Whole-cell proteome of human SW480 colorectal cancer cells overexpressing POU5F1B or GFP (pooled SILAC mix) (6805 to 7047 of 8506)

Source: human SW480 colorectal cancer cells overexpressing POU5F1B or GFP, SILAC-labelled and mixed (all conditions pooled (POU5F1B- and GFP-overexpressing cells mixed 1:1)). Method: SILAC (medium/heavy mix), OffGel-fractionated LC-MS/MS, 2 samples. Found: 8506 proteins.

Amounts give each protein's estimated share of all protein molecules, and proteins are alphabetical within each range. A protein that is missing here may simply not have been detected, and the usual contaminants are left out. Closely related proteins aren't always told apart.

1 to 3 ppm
- ABL1
- ADCK5
- ADPRH
- AHDC1
- ANK2
- ANKRD27
- ANTKMT
- APC
- ARFGEF3
- ARHGEF11
- ARMC7
- ASNSD1
- ATG14
- AUH
- B3GNT3
- B4GALT7
- BACH1
- BBS1
- BICRA
- BIRC2/BIRC3
- BLTP3B
- BMAL1
- BORA
- BRCA2
- BRPF1
- C2CD3
- CAMKK2
- CBX4
- CCDC138
- CCDC18
- CCDC82
- CCDC88C
- CCP110
- CD109
- CDAN1
- CDX2
- CENPI
- CEP350
- CEP72
- CHFR
- CIC
- CLASRP
- CLRN3
- COL9A3
- COQ4
- CREBBP
- CRYAB
- CRYBG2
- CYP2U1
- CYTH2
- DCDC2
- DDR1
- DENND2B
- DGCR6L/DGCR6
- DHDDS
- DIPK2A
- DIS3L
- DMXL1
- DROSHA
- DXO
- EFR3A
- EIF2AK1
- ELK4
- EPB41L4A
- ERVMER34-1
- EXTL2
- FAM76B
- FANCA
- FANCB
- FANCF
- FASTKD3
- FBXO30
- FBXO33
- FBXW2
- FCHSD2
- FCSK
- FGF19
- FHIP2B
- FOXA2
- FRMD5
- FRMD6
- FUT4
- GOLPH3L
- GPAM
- GPC4
- GPRIN1
- GRB10
- GTSE1
- HELB
- HOMER3
- HYCC2
- IFT172
- IFT57
- IGFBP2
- INO80D
- IRF2
- ISG20
- JMJD1C
- JMJD4
- JMJD7/PLA2G4B
- KICS2
- KIRREL1
- KLF12
- KLHL9
- L3HYPDH
- LCOR
- LENG9
- LIMD2
- LIN54
- LIX1L
- LPIN1
- LZTS1
- LZTS2
- MARCHF6
- MBD4
- MFSD9
- MIEF1
- MIGA1
- MKNK1
- MMAA
- MON1A
- MTARC1
- MTMR10
- MTMR3
- MTNAP1
- NAT9
- NAV2
- NCAM1
- NCOA4
- NEIL2
- NET1
- NGRN
- NUS1
- OAS3
- ORAI1
- P3H2
- PANK3
- PHLDB3
- PHYKPL
- PIGA
- PIK3CB
- PLEKHA4
- PLEKHA7
- PLEKHM2
- PLSCR1
- PLXNB1
- PMS2P11
- PNISR
- POLL
- PPP2R3C
- PPP3CC
- PROCR
- PRR14
- PTPRG
- PYGM
- RASAL1
- RBFA
- RCAN3
- RERE
- RFNG
- RFWD3
- RHBDF2
- RHPN2
- RND3
- RNF187
- RNF216
- RNF34
- SATB2
- SEL1L3
- SEPTIN3
- SERGEF
- SFRP4
- SHQ1
- SLC12A8
- SLC19A1
- SLC25A51
- SLC2A6
- SLC2A8
- SLC30A6
- SMCR8
- SPIN4
- SPTY2D1
- SRCAP
- STC2
- STXBP5
- STYX
- TACC2
- TBC1D14
- TBC1D20
- TBC1D22B
- TBRG1
- TFEB
- THEMIS2
- TIMP3
- TMEM120B
- TMEM129
- TMEM161B
- TMEM201
- TMEM67
- TMOD2
- TNK2
- TOR2A
- TP73
- TRAPPC9
- TRIM38
- TRIM9
- TTC14
- TUBGCP5
- TUBGCP6
- TXNIP
- TXNRD3
- TYSND1
- UBE3B
- UBXN2B
- ULBP2/RAET1G/RAET1L
- ULK3
- USP33
- USP42
- USP6NL
- WDR20
- WDR25
- WDR35
- WDR53
- WDTC1
- WRN
- XPA
- XYLT2
- YEATS2
- ZBTB10
- ZBTB2
- ZCCHC7
- ZDHHC6
- ZEB1
- ZFP36L2
- ZFYVE26
- ZNF462
- ZNF507
- ZNF525
- ZNF581
- ZNF639
- ZNF654
- ZNF827
- ZXDC